**SM 44:1;O2**

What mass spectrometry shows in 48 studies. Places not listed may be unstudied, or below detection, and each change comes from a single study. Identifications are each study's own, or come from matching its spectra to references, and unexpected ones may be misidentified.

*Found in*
blood plasma (Homo sapiens) | 5 studies
blood serum (Homo sapiens) | 3 studies
liver (Mus musculus) | 3 studies
blood plasma (Mus musculus) | 3 studies
ear skin (Mus musculus) | 2 studies
kidney (Mus musculus) | 2 studies
blood serum (Rattus norvegicus) | 2 studies
blood plasma (Rattus norvegicus) | 2 studies
blood serum (Bos taurus) | 1 study
blood plasma (Canis lupus familiaris) | 1 study
Abram cells (Canis lupus familiaris) | 1 study
Angus cells (Canis lupus familiaris) | 1 study
Bliley cells (Canis lupus familiaris) | 1 study
CMT12 cells (Canis lupus familiaris) | 1 study
CMT27 cells (Canis lupus familiaris) | 1 study
CTAC cells (Canis lupus familiaris) | 1 study
Cindy-HSA cells (Canis lupus familiaris) | 1 study
D17 cells (Canis lupus familiaris) | 1 study
Den-HSA cells (Canis lupus familiaris) | 1 study
Gracie cells (Canis lupus familiaris) | 1 study
Kinsey cells (Canis lupus familiaris) | 1 study
OS24 cells (Canis lupus familiaris) | 1 study
OSA8 cells (Canis lupus familiaris) | 1 study
SB cells (Canis lupus familiaris) | 1 study
STSA-1 cells (Canis lupus familiaris) | 1 study
Tyler1 cells (Canis lupus familiaris) | 1 study
skeletal muscle (Danio rerio) | 1 study
whole body (Haemonchus contortus) | 1 study
HEK293 cells (Homo sapiens) | 1 study
subcutaneous adipose tissue (Homo sapiens) | 1 study
visceral adipose tissue (Homo sapiens) | 1 study
22Rv1 cells (Homo sapiens) | 1 study
definitive endoderm (Homo sapiens) | 1 study
anterior foregut endoderm (Homo sapiens) | 1 study
lung progenitor cells (Homo sapiens) | 1 study
HCT116 cells (Homo sapiens) | 1 study
adipose stem cells (Homo sapiens) | 1 study
superior frontal white matter (Homo sapiens) | 1 study
superior parietal white matter (Homo sapiens) | 1 study
A549 cells (Homo sapiens) | 1 study
A549 cells (Homo sapiens with Rickettsia parkeri) | 1 study
HCT116 spheroids (Homo sapiens) | 1 study
aortic valve (Homo sapiens) | 1 study
MIA PaCa-2 cells (Homo sapiens) | 1 study
frontal cortex (Homo sapiens) | 1 study
blood (Homo sapiens) | 1 study
Hep3B cells (Homo sapiens) | 1 study
HT-1080 cells (Homo sapiens) | 1 study
brown adipose tissue (Mus musculus) | 1 study
eye (Mus musculus) | 1 study
small intestine (Mus musculus) | 1 study
blood serum (Mus musculus) | 1 study
heart (Mus musculus) | 1 study
heart ventricle (Mus musculus) | 1 study
mPDAC1 cells (Mus musculus) | 1 study
pancreatic cancer cells (Mus musculus) | 1 study
cerebral cortex (Mus musculus) | 1 study
bone marrow-derived macrophages (Mus musculus) | 1 study
brain (Mus musculus) | 1 study
blood serum (Oncorhynchus mykiss) | 1 study
hippocampus (Rattus norvegicus) | 1 study
heart (Rattus norvegicus) | 1 study
kidney (Rattus norvegicus) | 1 study
lung (Rattus norvegicus) | 1 study
liver (Rattus norvegicus) | 1 study

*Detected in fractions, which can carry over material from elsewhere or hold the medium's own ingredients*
skeletal muscle, mitochondria (Homo sapiens) | 1 study
frontal cortex, extracellular vesicles (Homo sapiens) | 1 study
skeletal muscle, mitochondria (Mus musculus) | 1 study
kidney cortex, mitochondria (Rattus norvegicus) | 1 study

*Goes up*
tricuspid aortic valve tissue from female patients with fibro-calcific aortic valve disease; fibrotic vs mildly diseased section: 2.4x (n=6)
tricuspid aortic valve tissue from female patients with fibro-calcific aortic valve disease; calcific vs mildly diseased section: 3.1x (n=6)
blood plasma of rats fed a high-fat diet vs blood plasma of rats fed a low-fat control diet; high-fat diet vs low-fat control diet, before meal: 1.9x (n=10)
blood plasma of rats fed a high-fat diet vs blood plasma of rats fed a low-fat control diet; high-fat diet vs low-fat control diet, after meal: 1.9x (n=10)
human HCT 116 colon carcinoma cells; outer layer of 3D spheroid vs 2D monolayer: 2.1x (n=4)
human HCT 116 colorectal cancer spheroids; cerulenin (IC50, 48 h) vs control: 1.9x (n=5)
heart of adult male F344 rats; 8 weeks of endurance training vs sedentary control: 1.5x (n=5)
KrasG12D; Trp53-null mouse pancreatic ductal adenocarcinoma cells (mPDAC1) cultured in TIFM; lipid-depleted vs lipid-replete serum, in TIFM: 2.7x (n=3)

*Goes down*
blood plasma of 26-week-old female mice; alkylglycerol diet vs standard chow, in non-transgenic mice: 1.7x (n=11)
KrasG12D; Trp53-null mouse pancreatic ductal adenocarcinoma cells (mPDAC1) cultured in TIFM supplemented with 1.149 mM arginine vs KrasG12D; Trp53-null mouse pancreatic ductal adenocarcinoma cells (mPDAC1) cultured in TIFM; arginine supplementation (1.149 mM) vs none, in TIFM with lipid-replete serum: 2.3x (n=3)